## G3Q8G8 – Lumican, Gasterosteus aculeatus

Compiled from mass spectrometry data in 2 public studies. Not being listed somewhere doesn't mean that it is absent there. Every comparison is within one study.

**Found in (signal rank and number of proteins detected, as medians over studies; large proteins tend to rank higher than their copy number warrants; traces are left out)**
- gill | no. 65 of 1200 (1 study)
- body cavity fluid | no. 68 of 150 (1 study)
- body cavity fluid (Gasterosteus aculeatus with Schistocephalus solidus) | no. 81 of 180 (1 study)